# Neurospora crassa acd-1, Acyl-CoA dehydrogenase [Q7S582]

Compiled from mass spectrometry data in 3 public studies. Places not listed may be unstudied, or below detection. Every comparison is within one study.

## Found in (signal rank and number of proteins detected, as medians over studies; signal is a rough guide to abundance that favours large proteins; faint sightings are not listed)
conidia; rank 160 of 3600 (1 study)
mycelium; rank 280 of 3600 (1 study)
cultured cells; rank 1500 of 3200 (2 studies, 920 to 2100)